PF3D7_1426100 – Nascent polypeptide-associated complex subunit beta in Plasmodium falciparum [Q8ILK2]

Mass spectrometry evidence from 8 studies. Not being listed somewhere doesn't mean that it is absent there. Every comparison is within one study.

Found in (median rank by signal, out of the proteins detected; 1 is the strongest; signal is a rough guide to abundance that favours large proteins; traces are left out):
• asexual blood stage (Plasmodium falciparum with Homo sapiens): #200 of 5900 (1 study)
• cultured cells (Plasmodium falciparum with Homo sapiens): #170 of 2500 (1 study)
• stage V gametocytes: #200 of 2300 (1 study)
• cultured cells: #350 of 3500 (3 studies, 260 to 440)
• gametocytes: #460 of 4300 (1 study)

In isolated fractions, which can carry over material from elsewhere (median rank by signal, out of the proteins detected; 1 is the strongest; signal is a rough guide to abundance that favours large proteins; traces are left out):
• gametocytes, 25-35% sucrose fraction: #460 of 1600 (1 study)
• gametocytes, 45-60% sucrose fraction: #490 of 1700 (1 study)

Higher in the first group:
• DPL deletion vs wild type, day 9 — Plasmodium falciparum IGP2 gametocytes in cultured human red blood cells — 1.6× (n=4)

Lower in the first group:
• GID2 knockout vs wild type — Plasmodium falciparum parasites in cultured human red blood cells, whole cell lysate — 1.8× (n=5)

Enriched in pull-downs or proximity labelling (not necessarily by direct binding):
• PfAP2-P-3HA pull-down vs control pull-down — anti-HA immunoprecipitates from Plasmodium falciparum DiCre clone II3 parasites in human erythrocytes at 16 h post-invasion — 8× (n=3)